**HNRNPD, Heterogeneous nuclear ribonucleoprotein D, Oryctolagus cuniculus [A0A5F9D911]**

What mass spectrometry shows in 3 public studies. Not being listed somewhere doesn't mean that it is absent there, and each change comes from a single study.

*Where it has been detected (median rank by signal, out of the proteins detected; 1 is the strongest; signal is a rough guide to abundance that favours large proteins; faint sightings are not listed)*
  liver: no. 560 of 1100 (1 study)
  heart left ventricle: no. 1100 of 4300 (1 study)
  liver (Oryctolagus cuniculus with Rabbit haemorrhagic disease virus): no. 800 of 1200 (1 study)

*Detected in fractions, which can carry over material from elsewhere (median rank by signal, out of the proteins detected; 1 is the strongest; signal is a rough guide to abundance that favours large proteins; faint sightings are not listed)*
  brain, extracellular vesicles: no. 380 of 1600 (1 study)